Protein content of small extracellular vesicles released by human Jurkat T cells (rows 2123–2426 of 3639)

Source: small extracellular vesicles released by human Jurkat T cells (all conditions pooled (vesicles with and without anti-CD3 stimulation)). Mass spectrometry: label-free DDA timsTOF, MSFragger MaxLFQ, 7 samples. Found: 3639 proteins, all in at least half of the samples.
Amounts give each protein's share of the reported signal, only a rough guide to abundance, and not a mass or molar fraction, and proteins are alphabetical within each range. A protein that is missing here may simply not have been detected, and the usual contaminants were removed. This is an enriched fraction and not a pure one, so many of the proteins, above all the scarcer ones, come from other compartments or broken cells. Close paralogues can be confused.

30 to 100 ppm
ABCF2 (ATP-binding cassette sub-family F member 2); ABI3 (ABI gene family member 3); ABR (Active breakpoint cluster region-related protein); ABRACL (Costars family protein ABRACL); ACADVL (Very long-chain specific acyl-CoA dehydrogenase, mitochondrial); ACBD3 (Golgi resident protein GCP60); ACTR6 (Actin-related protein 6); ADD3 (Gamma-adducin); AGTRAP (Type-1 angiotensin II receptor-associated protein); AIFM1 (Apoptosis-inducing factor 1, mitochondrial); AMOTL1 (Angiomotin-like protein 1); ANAPC1 (Anaphase-promoting complex subunit 1); ANAPC10 (Anaphase-promoting complex subunit 10); ANAPC4 (Anaphase-promoting complex subunit 4); ANAPC5 (Anaphase-promoting complex subunit 5); AP3S1 (AP-3 complex subunit sigma-1); ARAF (Serine/threonine-protein kinase A-Raf); ARFGEF1 (Brefeldin A-inhibited guanine nucleotide-exchange protein 1); ARHGEF18 (Rho guanine nucleotide exchange factor 18); ARHGEF7 (Rho guanine nucleotide exchange factor 7); ARL15 (ADP-ribosylation factor-like protein 15); ARMC1 (Armadillo repeat-containing protein 1); ATP1B1 (Sodium/potassium-transporting ATPase subunit beta-1); ATP6V0A1 (V-type proton ATPase 116 kDa subunit a 1).
ATP6V1D (V-type proton ATPase subunit D); AVL9 (Late secretory pathway protein AVL9 homolog); BHMT (Betaine--homocysteine S-methyltransferase 1); BLVRB (Flavin reductase (NADPH)); BMPR2 (Bone morphogenetic protein receptor type-2); C1QTNF3 (Complement C1q tumor necrosis factor-related protein 3); CAPN5 (Calpain-5); CASP8 (Caspase-8); CBR1 (Carbonyl reductase [NADPH] 1); CBS (Cystathionine beta-synthase); CC2D1A (Coiled-coil and C2 domain-containing protein 1A); CCDC86 (Coiled-coil domain-containing protein 86); CCZ1B (Vacuolar fusion protein CCZ1 homolog B); CD55 (Complement decay-accelerating factor); CD83 (CD83 antigen); CDC42BPA (Serine/threonine-protein kinase MRCK alpha); CDC42SE2 (CDC42 small effector protein 2); CDC45 (Cell division control protein 45 homolog); CDH2 (Cadherin-2); CDK5RAP3 (CDK5 regulatory subunit-associated protein 3); CDK9 (Cyclin-dependent kinase 9); CFAP20 (Cilia- and flagella-associated protein 20); CFB (Complement factor B); CHD1 (Chromodomain-helicase-DNA-binding protein 1).
CHEK1 (Serine/threonine-protein kinase Chk1); CHM (Rab proteins geranylgeranyltransferase component A 1); CHMP2B (Charged multivesicular body protein 2b); CHMP3 (Charged multivesicular body protein 3); CHRAC1 (Chromatin accessibility complex protein 1); CHST12 (Carbohydrate sulfotransferase 12); CIAO1 (Probable cytosolic iron-sulfur protein assembly protein CIAO1); CLASP2 (CLIP-associating protein 2); CLINT1 (Clathrin interactor 1); CNOT3 (CCR4-NOT transcription complex subunit 3); COG7 (Conserved oligomeric Golgi complex subunit 7); COPS7A (COP9 signalosome complex subunit 7a); CRTAP (Cartilage-associated protein); CSTF1 (Cleavage stimulation factor subunit 1); CTBP1 (C-terminal-binding protein 1); CTDP1 (RNA polymerase II subunit A C-terminal domain phosphatase); CTR9 (RNA polymerase-associated protein CTR9 homolog); CTSD (Cathepsin D); CUL1 (Cullin-1); CYTH1 (Cytohesin-1); DAG1 (Dystroglycan 1); DDX20 (Probable ATP-dependent RNA helicase DDX20); DDX24 (ATP-dependent RNA helicase DDX24); DENND6A (Protein DENND6A).
DENR (Density-regulated protein); DIPK2A (Divergent protein kinase domain 2A); DLG1 (Disks large homolog 1); DNAAF5 (Dynein axonemal assembly factor 5); DUSP12 (Dual specificity protein phosphatase 12); EIF2B3 (Translation initiation factor eIF2B subunit gamma); EIF4H (Eukaryotic translation initiation factor 4H); EML3 (Echinoderm microtubule-associated protein-like 3); EXOSC7 (Exosome complex component RRP42); EXOSC9 (Exosome complex component RRP45); FAF1 (FAS-associated factor 1); FAM171A2 (Protein FAM171A2); FAM98A (Protein FAM98A); FAP (Prolyl endopeptidase FAP); FBXW9 (F-box/WD repeat-containing protein 9); FHIP2A (FHF complex subunit HOOK interacting protein 2A); FMNL3 (Formin-like protein 3); GALNT7 (N-acetylgalactosaminyltransferase 7); GAMT (Guanidinoacetate N-methyltransferase); GBP1 (Guanylate-binding protein 1); GCLC (Glutamate--cysteine ligase catalytic subunit); GCLM (Glutamate--cysteine ligase regulatory subunit); GDPD5 (Glycerophosphodiester phosphodiesterase domain-containing protein 5); GIMAP4 (GTPase IMAP family member 4).
GLMN (Glomulin); GLOD4 (Glyoxalase domain-containing protein 4); GNAO1 (Guanine nucleotide-binding protein G(o) subunit alpha); GORASP2 (Golgi reassembly-stacking protein 2); GPN2 (GPN-loop GTPase 2); GPX4 (Phospholipid hydroperoxide glutathione peroxidase GPX4); GSN (Gelsolin); GSR (Glutathione reductase, mitochondrial); GTF3C4 (General transcription factor 3C polypeptide 4); GYPC (Glycophorin-C); HARS1 (Histidine--tRNA ligase, cytoplasmic); HRAS (GTPase HRas); IGSF3 (Immunoglobulin superfamily member 3); IKZF1 (DNA-binding protein Ikaros); IL17RA (Interleukin-17 receptor A); IL1RAP (Interleukin-1 receptor accessory protein); IRGQ (Immunity-related GTPase family Q protein); ISOC1 (Isochorismatase domain-containing protein 1); ITGB1BP1 (Integrin beta-1-binding protein 1); ITM2C (Integral membrane protein 2C); IVNS1ABP (Influenza virus NS1A-binding protein); JMJD6 (Bifunctional arginine demethylase and lysyl-hydroxylase JMJD6); KDELR1 (ER lumen protein-retaining receptor 1); KIAA0040 (Uncharacterized protein KIAA0040).
KIAA2013 (Uncharacterized protein KIAA2013); KIF13B (Kinesin-like protein KIF13B); KIF2A (Kinesin-like protein KIF2A); KMT2C (Histone-lysine N-methyltransferase 2C); KPNA6 (Importin subunit alpha-7); KRIT1 (Krev interaction trapped protein 1); LCMT2 (tRNA wybutosine-synthesizing protein 4); LIMD1 (LIM domain-containing protein 1); LMAN1 (Protein ERGIC-53); LRP1 (Prolow-density lipoprotein receptor-related protein 1); LRRC59 (Leucine-rich repeat-containing protein 59); LRWD1 (Leucine-rich repeat and WD repeat-containing protein 1); LYAR (Cell growth-regulating nucleolar protein); MAGED2 (Melanoma-associated antigen D2); MAP1S (Microtubule-associated protein 1S); MCMBP (Mini-chromosome maintenance complex-binding protein); MED12 (Mediator of RNA polymerase II transcription subunit 12); MED16 (Mediator of RNA polymerase II transcription subunit 16); MED17 (Mediator of RNA polymerase II transcription subunit 17); METTL1 (tRNA (guanine-N(7)-)-methyltransferase); METTL16 (RNA N(6)-adenosine-methyltransferase METTL16); MFAP3 (Microfibril-associated glycoprotein 3); MON2 (Protein MON2 homolog); MRI1 (Methylthioribose-1-phosphate isomerase).
MSI2 (RNA-binding protein Musashi homolog 2); MTHFS (5-formyltetrahydrofolate cyclo-ligase); MYD88 (Myeloid differentiation primary response protein MyD88); NAA35 (N-alpha-acetyltransferase 35, NatC auxiliary subunit); NAT10 (RNA cytidine acetyltransferase); NBEAL2 (Neurobeachin-like protein 2); NECTIN1 (Nectin-1); NF1 (Neurofibromin); NGLY1 (Peptide-N(4)-(N-acetyl-beta-glucosaminyl)asparagine amidase); NIBAN2 (Protein Niban 2); NIPBL (Nipped-B-like protein); NIT1 (Deaminated glutathione amidase); NT5C (5'(3')-deoxyribonucleotidase, cytosolic type); NT5C3B (7-methylguanosine phosphate-specific 5'-nucleotidase); NTMT1 (N-terminal Xaa-Pro-Lys N-methyltransferase 1); NUDCD2 (NudC domain-containing protein 2); P4HB (Protein disulfide-isomerase); PABPC4 (Polyadenylate-binding protein 4); PAK4 (Serine/threonine-protein kinase PAK 4); PALM2AKAP2 (PALM2-AKAP2 fusion protein); PAN2 (PAN2-PAN3 deadenylation complex catalytic subunit PAN2); PARG (Poly(ADP-ribose) glycohydrolase); PBK (Lymphokine-activated killer T-cell-originated protein kinase); PDIA3 (Protein disulfide-isomerase A3).
PDXK (Pyridoxal kinase); PFDN5 (Prefoldin subunit 5); PFDN6 (Prefoldin subunit 6); PFKFB2 (6-phosphofructo-2-kinase/fructose-2,6-bisphosphatase 2); PGAM5 (Serine/threonine-protein phosphatase PGAM5, mitochondrial); PGLS (6-phosphogluconolactonase); PGM3 (Phosphoacetylglucosamine mutase); PHKA2 (Phosphorylase b kinase regulatory subunit alpha, liver isoform); PIK3C3 (Phosphatidylinositol 3-kinase catalytic subunit type 3); PIK3CD (Phosphatidylinositol 4,5-bisphosphate 3-kinase catalytic subunit delta isoform); PIP4K2B (Phosphatidylinositol 5-phosphate 4-kinase type-2 beta); PLCB3 (1-phosphatidylinositol 4,5-bisphosphate phosphodiesterase beta-3); PLK1 (Serine/threonine-protein kinase PLK1); PML (Protein PML); PNMA2 (Paraneoplastic antigen Ma2); PNO1 (RNA-binding protein PNO1); POLB (DNA polymerase beta); PPA2 (Inorganic pyrophosphatase 2, mitochondrial); PPFIA1 (Liprin-alpha-1); PPFIBP1 (Liprin-beta-1); PPIB (Peptidyl-prolyl cis-trans isomerase B); PPP1R12A (Protein phosphatase 1 regulatory subunit 12A); PRKCH (Protein kinase C eta type); PRP4K (Serine/threonine-protein kinase PRP4 homolog).
PSMD9 (26S proteasome non-ATPase regulatory subunit 9); PTK2B (Protein-tyrosine kinase 2-beta); PTP4A1 (Protein tyrosine phosphatase type IVA 1); PTPN23 (Tyrosine-protein phosphatase non-receptor type 23); PTTG1IP (Pituitary tumor-transforming gene 1 protein-interacting protein); PUM2 (Pumilio homolog 2); QNG1 (Queuosine 5'-phosphate N-glycosylase/hydrolase); RAB6C (Ras-related protein Rab-6C); RABGGTB (Geranylgeranyl transferase type-2 subunit beta); RAD50 (DNA repair protein RAD50); RANBP10 (Ran-binding protein 10); RANBP2 (E3 SUMO-protein ligase RanBP2); RBM17 (Splicing factor 45); RBM22 (Pre-mRNA-splicing factor RBM22); RBM28 (RNA-binding protein 28); RBM34 (RNA-binding protein 34); RBPJ (Recombining binding protein suppressor of hairless); RELA (Transcription factor p65); REPIN1 (DNA-binding protein REPIN1); RFC5 (Replication factor C subunit 5); RFTN1 (Raftlin); RNF149 (E3 ubiquitin-protein ligase RNF149); RNF40 (E3 ubiquitin-protein ligase BRE1B); RPAP1 (RNA polymerase II-associated protein 1).
RPF2 (Ribosome production factor 2 homolog); RPP38 (Ribonuclease P protein subunit p38); RPRD1B (Regulation of nuclear pre-mRNA domain-containing protein 1B); RPS6KA3 (Ribosomal protein S6 kinase alpha-3); RPUSD2 (Pseudouridylate synthase RPUSD2); RRAGA (Ras-related GTP-binding protein A); RRS1 (Ribosome biogenesis regulatory protein homolog); S100A8 (Protein S100-A8); SART3 (Spliceosome associated factor 3, U4/U6 recycling protein); SBNO1 (Protein strawberry notch homolog 1); SCRN2 (Secernin-2); SEC23B (Protein transport protein Sec23B); SEC24A (Protein transport protein Sec24A); SEC24D (Protein transport protein Sec24D); SEPTIN8 (Septin-8); SERPINB8 (Serpin B8); SET (Protein SET); SH3GL1 (Endophilin-A2); SHC1 (SHC-transforming protein 1); SHISA2 (Protein shisa-2 homolog); SIN3A (Paired amphipathic helix protein Sin3a); SIRPG (Signal-regulatory protein gamma); SIRT2 (NAD-dependent protein deacetylase sirtuin-2); SKIC2 (Superkiller complex protein 2).
SLC20A1 (Sodium-dependent phosphate transporter 1); SMC6 (Structural maintenance of chromosomes protein 6); SMG1 (Serine/threonine-protein kinase SMG1); SMG7 (Nonsense-mediated mRNA decay factor SMG7); SMN1 (Survival motor neuron protein); SNUPN (Snurportin-1); SNX9 (Sorting nexin-9); SORBS3 (Vinexin); SORT1 (Sortilin); SPC25 (Kinetochore protein Spc25); SRI (Sorcin); STAM (Signal transducing adapter molecule 1); STAT3 (Signal transducer and activator of transcription 3); STX2 (Syntaxin-2); SYNJ1 (Synaptojanin-1); TBC1D1 (TBC1 domain family member 1); TBC1D15 (TBC1 domain family member 15); TBK1 (Serine/threonine-protein kinase TBK1); TBL1XR1 (F-box-like/WD repeat-containing protein TBL1XR1); TELO2 (Telomere length regulation protein TEL2 homolog); TERF2 (Telomeric repeat-binding factor 2); TIAL1 (Nucleolysin TIAR); TIGAR (Fructose-2,6-bisphosphatase TIGAR); TKFC (Triokinase/FMN cyclase).
TMC8 (Transmembrane channel-like protein 8); TMEM33 (Transmembrane protein 33); TMOD3 (Tropomodulin-3); TRAF6 (TNF receptor-associated factor 6); TRAPPC5 (Trafficking protein particle complex subunit 5); TRMT5 (tRNA (guanine(37)-N(1))-methyltransferase); TSNAX (Translin-associated protein X); TTC5 (Tetratricopeptide repeat protein 5); TTC7A (Tetratricopeptide repeat protein 7A); TTC9C (Tetratricopeptide repeat protein 9C); TUBA8 (Tubulin alpha-8 chain); TUBB6 (Tubulin beta-6 chain); TXLNA (Alpha-taxilin); TXNRD1 (Thioredoxin reductase 1, cytoplasmic); TYK2 (Non-receptor tyrosine-protein kinase TYK2); UPF2 (Regulator of nonsense transcripts 2); USP12 (Ubiquitin carboxyl-terminal hydrolase 12); USP13 (Ubiquitin carboxyl-terminal hydrolase 13); USP19 (Ubiquitin carboxyl-terminal hydrolase 19); UTP4 (U3 small nucleolar RNA-associated protein 4 homolog); UXT (Protein UXT); VAC14 (Protein VAC14 homolog); VASP (Vasodilator-stimulated phosphoprotein); VEGFA (Vascular endothelial growth factor A, long form).
VPS16 (Vacuolar protein sorting-associated protein 16 homolog); VPS26C (Vacuolar protein sorting-associated protein 26C); VPS45 (Vacuolar protein sorting-associated protein 45); VPS51 (Vacuolar protein sorting-associated protein 51 homolog); VTI1A (Vesicle transport through interaction with t-SNAREs homolog 1A); WBP2 (WW domain-binding protein 2); WDR3 (WD repeat-containing protein 3); WDR73 (Integrator complex assembly factor WDR73); WDR76 (WD repeat-containing protein 76); WIPI2 (WD repeat domain phosphoinositide-interacting protein 2); WNK1 (Serine/threonine-protein kinase WNK1); WWC2 (Protein WWC2); YBX3 (Y-box-binding protein 3); YES1 (Tyrosine-protein kinase Yes); YRDC (Threonylcarbamoyl-AMP synthase); ZW10 (Centromere/kinetochore protein zw10 homolog).